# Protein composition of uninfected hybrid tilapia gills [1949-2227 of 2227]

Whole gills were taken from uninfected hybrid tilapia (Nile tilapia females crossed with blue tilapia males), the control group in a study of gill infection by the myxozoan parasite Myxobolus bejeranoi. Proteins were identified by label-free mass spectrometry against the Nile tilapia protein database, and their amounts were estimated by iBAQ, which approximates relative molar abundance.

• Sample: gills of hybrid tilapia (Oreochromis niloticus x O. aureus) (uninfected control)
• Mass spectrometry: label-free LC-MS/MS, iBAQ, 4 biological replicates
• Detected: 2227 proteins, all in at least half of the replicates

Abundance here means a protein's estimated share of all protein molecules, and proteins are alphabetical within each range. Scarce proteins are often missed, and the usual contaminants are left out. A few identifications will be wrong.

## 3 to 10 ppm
• aass – aminoadipate-semiald [ENSONIP00000015974.2]
• acad9 – acyl-CoA dehydrogen [ENSONIP00000076484.1]
• ACLY – ATP citrate lyase [ENSONIP00000001352.2]
• acot7 – acyl-CoA thioeste [ENSONIP00000002595.2]
• ADISSP – linkage group 3 C2 [ENSONIP00000035318.1]
• AFDN – afadin, adherens ju [ENSONIP00000033714.1]
• ago3b – protein argonaute [ENSONIP00000069784.1]
• agrn – agrin [ENSONIP00000042923.1]
• akap12b – A-kinase anchor [ENSONIP00000016808.1]
• akap8l – A-kinase anchor pr [ENSONIP00000004802.2]
• ANK3 – ankyrin 3 [ENSONIP00000030299.1]
• ANPEP – aminopeptidase Ey [ENSONIP00000062115.1]
• ap3d1 – adaptor related pr [ENSONIP00000058184.1]
• arhgap17b [ENSONIP00000054546.1]
• arpc5b – actin related prote [ENSONIP00000061162.1]
• ASPH – aspartyl/asparaginyl b [ENSONIP00000041061.1]
• ATG7 – autophagy related 7 [ENSONIP00000074428.1]
• ATP6V1C1 – ATPase H+ trans [ENSONIP00000031313.1]
• baiap2a – brain-specific a [ENSONIP00000006790.2]
• bin1b – bridging integrat [ENSONIP00000074287.1]
• c7b – complement component [ENSONIP00000056842.1]
• cab39l1 – calcium-binding p [ENSONIP00000069382.1]
• cbsa – cystathionine beta- [ENSONIP00000053773.1]
• ccdc6 – coiled-coil domai [ENSONIP00000034549.1]
• chd4a – chromodomain-helicas [ENSONIP00000061254.1]
• cluha – clustered mitochon [ENSONIP00000056741.1]
• cnot1 – CCR4-NOT transcript [ENSONIP00000027489.1]
• cops2 – COP9 signalosome su [ENSONIP00000063817.1]
• cops5 – COP9 signalosome s [ENSONIP00000040243.1]
• COQ8A – coenzyme Q8A, gen [ENSONIP00000043779.1]
• cpox – coproporphyrinogen [ENSONIP00000002155.1]
• CPZ – carboxypeptidase Z [ENSONIP00000004431.2]
• cratb – carnitine O-acety [ENSONIP00000071595.1]
• cstf1 – cleavage stimulatio [ENSONIP00000004052.1]
• cstf2 – cleavage stimulatio [ENSONIP00000040656.1]
• cstf3 – cleavage stimulatio [ENSONIP00000006994.2]
• dbt – dihydrolipoamide bra [ENSONIP00000066989.1]
• ddx23 – DEAD-box helicase [ENSONIP00000021499.2]
• ddx46 [ENSONIP00000040458.1]
• DIAPH1 – diaphanous related [ENSONIP00000006256.2]
• dkc1 – dyskerin pseudouri [ENSONIP00000017462.2]
• drg2 – developmentally reg [ENSONIP00000055887.1]
• eef2b – eukaryotic transla [ENSONIP00000012855.1]
• ehd3 – EH-domain containing [ENSONIP00000042667.1]
• eif4g1a – eukaryotic trans [ENSONIP00000042120.1]
• emilin1a [ENSONIP00000061244.1]
• ENSONIP00000000230.1 – fascin
• ENSONIP00000001018.2 – host cell factor 1
• ENSONIP00000002174.2 – myosin heavy chain, fast skeletal mu
• ENSONIP00000004174.2 – platelet endothelial cell adhesion mo
• ENSONIP00000004675.2 – calpain-1 catalytic subunit
• ENSONIP00000005131.2 – suppression of tumorigenicity 14
• ENSONIP00000005663.2
• ENSONIP00000005778.2
• ENSONIP00000010403.2
• ENSONIP00000011789.2
• ENSONIP00000013385.2
• ENSONIP00000015815.1 – uncharacterized LOC100704494
• ENSONIP00000017340.2 – myelin basic protein
• ENSONIP00000018544.2
• ENSONIP00000019886.2 – phospholipase D3
• ENSONIP00000020579.2 – CD97 antigen
• ENSONIP00000021579.2 – nuclear GTPase SLIP-GC
• ENSONIP00000024057.2 – neoverrucotoxin subunit alpha-like
• ENSONIP00000028262.1 – low-density lipoprotein receptor
• ENSONIP00000029558.1
• ENSONIP00000032213.1 – granulin a
• ENSONIP00000032849.1 – laminin subunit beta-1
• ENSONIP00000034664.1 – ubiquitin-like modifier-activating e
• ENSONIP00000035757.1 – calcium-dependent serine proteinase
• ENSONIP00000039945.1 – lysosome membrane protein 2
• ENSONIP00000039984.1 – probable ATP-dependent RNA helicase
• ENSONIP00000042341.1 – A-kinase anchoring protein 9
• ENSONIP00000045652.1 – oxysterol-binding protein-related prot
• ENSONIP00000045972.1 – GTPase IMAP family member 8
• ENSONIP00000053276.1 – discs, large homolog 1 (Drosophila)
• ENSONIP00000056369.1
• ENSONIP00000058165.1 – GTPase IMAP family member 4
• ENSONIP00000058492.1
• ENSONIP00000059440.1 – nuclear GTPase SLIP-GC-like
• ENSONIP00000060285.1 – GTPase IMAP family member 8
• ENSONIP00000060320.1
• ENSONIP00000060627.1 – laminin, beta 2-like
• ENSONIP00000061480.1
• ENSONIP00000063894.1
• ENSONIP00000067950.1 – alpha-2-macroglobulin-like
• ENSONIP00000067965.1
• ENSONIP00000069204.1
• ENSONIP00000074191.1
• ENSONIP00000077122.1 – deleted in malignant brain tumors 1 pr
• ENSONIP00000077158.1
• ENSONIP00000079412.1 – paired amphipathic helix protein Sin3
• ENSONIP00000081439.1 – hemicentin-2
• EPB41L3 – protein 4.1 [ENSONIP00000076417.1]
• EPS15 – epidermal growth [ENSONIP00000042846.1]
• erap2 – endoplasmic retic [ENSONIP00000066175.1]
• ezrb – ezrin [ENSONIP00000028309.1]
• f9b – coagulation factor I [ENSONIP00000010800.2]
• fbp1a – fructose-1,6-bisph [ENSONIP00000017876.2]
• g3bp1 – GTPase activating pro [ENSONIP00000063644.1]
• galk1 – galactokinase 1 [ENSONIP00000010154.2]
• GCN1 – GCN1 activator of EIF [ENSONIP00000064421.1]
• git2b – ARF GTPase-activat [ENSONIP00000031625.1]
• GLG1 – golgi glycoprotein 1a [ENSONIP00000072171.1]
• gna13a – guanine nucleotide-b [ENSONIP00000009912.2]
• gnai1 – guanine nucleotide [ENSONIP00000018610.1]
• gne – glucosamine (UDP-N-ac [ENSONIP00000061086.1]
• gnmt – glycine N-methyltra [ENSONIP00000010400.2]
• gys1 – glycogen synthase 1 [ENSONIP00000055003.1]
• hexa – hexosaminidase subun [ENSONIP00000028624.1]
• hgs – hepatocyte growth fac [ENSONIP00000067679.1]
• hibch – 3-hydroxyisobutyryl [ENSONIP00000049918.1]
• hip1 – huntingtin interac [ENSONIP00000057090.1]
• hk1 – hexokinase 1 [ENSONIP00000074580.1]
• HMOX2 – heme oxygenase 2 [ENSONIP00000006543.1]
• hsc70 – heat shock cognate [ENSONIP00000003427.1]
• hsd17b12b – very-long-chain [ENSONIP00000078527.1]
• HUWE1 [ENSONIP00000015130.2]
• ilvbl – ilvB (bacterial a [ENSONIP00000037250.1]
• INPP5D – inositol polyphos [ENSONIP00000024317.2]
• irf2bp1 – interferon regula [ENSONIP00000025961.2]
• ITGA1 – integrin subunit a [ENSONIP00000039562.1]
• itgb4 – integrin, beta 4 [ENSONIP00000058045.1]
• kank2 – KN motif and ankyri [ENSONIP00000001906.2]
• kdm1a – lysine (K)-specif [ENSONIP00000074683.1]
• lgmn – legumain [ENSONIP00000056451.1]
• lnpep – leucyl and cystin [ENSONIP00000060931.1]
• LOXL4 – lysyl oxidase homo [ENSONIP00000022279.1]
• LRBA – LPS-responsive vesic [ENSONIP00000012628.2]
• LRPPRC – leucine rich pent [ENSONIP00000001160.2]
• marcks – myristoylated al [ENSONIP00000031640.1]
• MAX – MYC associated factor [ENSONIP00000036455.1]
• mcu – mitochondrial calci [ENSONIP00000048810.1]
• me2 – malic enzyme 2 [ENSONIP00000039400.1]
• me3 – malic enzyme 3 [ENSONIP00000074125.1]
• mogs – mannosyl-oligosaccha [ENSONIP00000022134.1]
• mrc1b – macrophage mannos [ENSONIP00000011536.2]
• mthfd1b – methylenetetrahydr [ENSONIP00000073606.1]
• mtrex – Mtr4 exosome RNA he [ENSONIP00000060686.1]
• mybphb – myosin-binding prote [ENSONIP00000036969.1]
• myh6 – myosin, heavy chain [ENSONIP00000026563.2]
• MYO1D – myosin ID [ENSONIP00000055719.1]
• myo1f – unconventional myosi [ENSONIP00000059508.1]
• myom1a – myomesin 1a (skel [ENSONIP00000065874.1]
• naa15b – N(alpha)-acetyltra [ENSONIP00000070212.1]
• NBEAL2 – neurobeachin like [ENSONIP00000048185.1]
• NCBP1 – nuclear cap bindin [ENSONIP00000046585.1]
• ndufs2 – NADH:ubiquinone oxi [ENSONIP00000066553.1]
• nup133 – nucleoporin 133 [ENSONIP00000070329.1]
• nup88 – nucleoporin 88 [ENSONIP00000026623.1]
• opa1 – OPA1 mitochondrial [ENSONIP00000055860.1]
• pcyox1 – prenylcysteine oxi [ENSONIP00000004524.1]
• pdia2 – protein disulfide- [ENSONIP00000004209.2]
• pds5a – PDS5 cohesin associ [ENSONIP00000011336.2]
• plcd1a – phospholipase C de [ENSONIP00000033200.1]
• plin2 – Oreochromis niloti [ENSONIP00000079590.1]
• plxnb2b – plexin b2b [ENSONIP00000011038.2]
• pnn – pinin, desmosome as [ENSONIP00000064909.1]
• polr2c – RNA polymerase II su [ENSONIP00000030110.1]
• PPIP5K1 – diphosphoinositol [ENSONIP00000042695.1]
• ppp2r5cb – serine/threonine- [ENSONIP00000040442.1]
• ppp6r2a – serine/threonin [ENSONIP00000015015.2]
• prep – prolyl endopeptidas [ENSONIP00000074975.1]
• prg4b – proteoglycan 4 [ENSONIP00000012617.2]
• prkcda – protein kinase C [ENSONIP00000023972.2]
• prpf8 – pre-mRNA processi [ENSONIP00000064251.1]
• PRPSAP1 – phosphoribosyl py [ENSONIP00000036328.1]
• ptpn1 – tyrosine-protein [ENSONIP00000021120.2]
• ptpn2b – tyrosine-protein [ENSONIP00000003380.2]
• pum1 – pumilio RNA binding [ENSONIP00000078348.1]
• RASA1 – RAS p21 protein a [ENSONIP00000051590.1]
• rbm12bb – RNA binding moti [ENSONIP00000025917.2]
• rbm22 – RNA binding motif p [ENSONIP00000042654.1]
• rock1 – Rho-associated, c [ENSONIP00000065889.1]
• rps6ka1 – ribosomal protei [ENSONIP00000060194.1]
• rtcb – RNA 2,3-cyclic p [ENSONIP00000009422.1]
• sart3 – spliceosome associ [ENSONIP00000057377.1]
• scrib – scribble planar ce [ENSONIP00000030938.1]
• sec13 – SEC13 homolog, nuclea [ENSONIP00000081501.1]
• sec23ip – SEC23 interactin [ENSONIP00000046755.1]
• SEC31B – protein transport [ENSONIP00000050631.1]
• selenbp1 – selenium bindin [ENSONIP00000034476.1]
• septin15 – septin-7 [ENSONIP00000038212.1]
• septin9a – septin-9 [ENSONIP00000078284.1]
• SF3B1 – splicing factor 3 [ENSONIP00000017307.1]
• sfxn2 – sideroflexin 2 [ENSONIP00000074052.1]
• sirt5 – sirtuin 5 [ENSONIP00000008041.1]
• skp1 – S-phase kinase ass [ENSONIP00000080067.1]
• SLC44A2 – solute carrier f [ENSONIP00000081557.1]
• smarca4a – SWI/SNF related, m [ENSONIP00000010318.1]
• smyd1b – SET and MYND doma [ENSONIP00000056850.1]
• stat5b – signal transducer [ENSONIP00000069720.1]
• STRN – striatin [ENSONIP00000054776.1]
• sun1b – SUN domain-contain [ENSONIP00000055272.1]
• supt16h – SPT16 homolog, f [ENSONIP00000030730.1]
• tgfbi – transforming growth [ENSONIP00000077548.1]
• thbs1 – Oreochromis nilot [ENSONIP00000007243.2]
• thrap3b – thyroid hormone [ENSONIP00000017203.1]
• TJP1 – tight junction prot [ENSONIP00000045984.1]
• TMEM43 – transmembrane pro [ENSONIP00000065347.1]
• tp63 – tumor protein p63 [ENSONIP00000047473.1]
• tprb – translocated promote [ENSONIP00000075252.1]
• trim25 – tripartite motif [ENSONIP00000077437.1]
• ubtf – upstream binding tr [ENSONIP00000066871.1]
• usp9 – ubiquitin specific [ENSONIP00000044884.1]
• vps26bl – vacuolar protein [ENSONIP00000034741.1]
• vps28 – VPS28 subunit of [ENSONIP00000045582.1]
• vps35l – VPS35 endosomal pr [ENSONIP00000077607.1]
• xrcc6 – X-ray repair compl [ENSONIP00000071359.1]
• xrn2 – 5-3 exoribonucle [ENSONIP00000046357.1]
• ythdf2 – YTH N6-methylade [ENSONIP00000052196.1]

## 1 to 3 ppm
• APOB – apolipoprotein B-10 [ENSONIP00000014732.2]
• arfgap3 – ADP ribosylatio [ENSONIP00000069451.1]
• ARHGAP4 [ENSONIP00000027757.1]
• B_TRINITY_DN58011_c0_g1_i1_i1.p1
• ccdc57 – fatty acid syntha [ENSONIP00000074161.1]
• coq8aa – coenzyme Q8A [ENSONIP00000047968.1]
• csnk1a1 – casein kinase 1 al [ENSONIP00000014514.2]
• ddb1 – damage specific DNA [ENSONIP00000007309.2]
• DDX1 – DEAD-box helicase 1 [ENSONIP00000051118.1]
• DOCK2 – dedicator of cytoki [ENSONIP00000006287.2]
• ecpas – Ecm29 proteasome ad [ENSONIP00000043047.1]
• eif2b2 – eukaryotic translat [ENSONIP00000039273.1]
• EMC1 – ER membrane protei [ENSONIP00000039344.1]
• ENSONIP00000000547.2 – deleted in malignant brain tumors 1 p
• ENSONIP00000002978.2 – cytokine-dependent hematopoietic cell
• ENSONIP00000005730.2
• ENSONIP00000010430.1 – envoplakin
• ENSONIP00000015786.2 – protein-glutamine gamma-glutamyltran
• ENSONIP00000020727.2
• ENSONIP00000022405.2
• ENSONIP00000027003.1 – von Willebrand factor A domain-conta
• ENSONIP00000027809.1 – laminin subunit alpha 4
• ENSONIP00000036663.1 – si:dkey-222n6.2
• ENSONIP00000038293.1 – mucin 5.3
• ENSONIP00000041202.1 – myosin-10
• ENSONIP00000051773.1 – EMAP like 4
• ENSONIP00000064034.1 – C-reactive protein
• ENSONIP00000064162.1 – F-actin-uncapping protein LRRC16A
• ENSONIP00000069769.1
• flii – FLII actin remodelin [ENSONIP00000019684.2]
• GBE1 – 1,4-alpha-glucan br [ENSONIP00000048213.1]
• GOLGA4 – golgin A4 [ENSONIP00000049230.1]
• ide – insulin-degrading en [ENSONIP00000065921.1]
• irf2bp2a – interferon reg [ENSONIP00000012697.2]
• lima1a – LIM domain and acti [ENSONIP00000027638.1]
• mars1 – methionyl-tRNA synth [ENSONIP00000075422.1]
• MERTK – tyrosine-protein [ENSONIP00000074146.1]
• myh7l – myosin-7 [ENSONIP00000043465.1]
• MYO1B – myosin IB [ENSONIP00000068897.1]
• nckap1l – NCK associated pro [ENSONIP00000081256.1]
• nfs1 – NFS1 cysteine desul [ENSONIP00000061706.1]
• nup205 – nucleoporin 205 [ENSONIP00000041563.1]
• optn – optineurin [ENSONIP00000014874.2]
• pfkmb – phosphofructokinase [ENSONIP00000074106.1]
• pvalb7 – parvalbumin 7 [ENSONIP00000030902.1]
• RANBP2 – E3 SUMO-protein [ENSONIP00000049343.1]
• smarca5 – SWI/SNF related, [ENSONIP00000062393.1]
• synm – synemin [ENSONIP00000019032.1]
• UBR4 – ubiquitin protein l [ENSONIP00000002544.2]
• upf1 – UPF1 RNA helicase [ENSONIP00000016019.1]
• zap70 – tyrosine-protein ki [ENSONIP00000040450.1]

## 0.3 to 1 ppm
• acaca – acetyl-CoA carboxyl [ENSONIP00000044289.1]
• A_TRINITY_DN5660_c0_g1_i3_i1.p1
• B_TRINITY_DN61859_c0_g1_i1_i1.p1
• CMPK2 – cytidine/uridine m [ENSONIP00000004602.2]
• CUL7 – cullin 9 [ENSONIP00000008954.2]
• DNAJC13 – DnaJ heat shock p [ENSONIP00000030518.1]
• ENSONIP00000014772.2 – crystallin beta-gamma domain contai
• ENSONIP00000032550.1 – myosin heavy chain, fast skeletal mu
• ENSONIP00000050804.1 – uncharacterized LOC100710899
• gclc – glutamate-cysteine [ENSONIP00000062783.1]
• LRP1 – low density lipopro [ENSONIP00000044734.1]
• PAPLN – papilin a, proteog [ENSONIP00000000474.2]
• parp14rs1 – poly [ENSONIP00000035307.1]
• rnf20 – ring finger protei [ENSONIP00000029179.1]
• ryr1b – ryanodine receptor [ENSONIP00000057168.1]
• SLC4A4 – solute carrier fa [ENSONIP00000032279.1]

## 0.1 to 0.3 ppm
• A_TRINITY_DN3600_c0_g1_i1_i1.p1